== LOC107932825 – Aldehyde oxidase GLOX1 in Gossypium hirsutum ==

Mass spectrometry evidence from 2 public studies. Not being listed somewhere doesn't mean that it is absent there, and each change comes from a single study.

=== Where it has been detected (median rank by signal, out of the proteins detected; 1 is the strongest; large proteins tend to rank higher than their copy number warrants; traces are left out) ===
• mature pollen  #19 of 4400 (1 study)
• pollen  #18 of 810 (1 study)
• pollen, binucleate microspore stage  #170 of 4500 (1 study)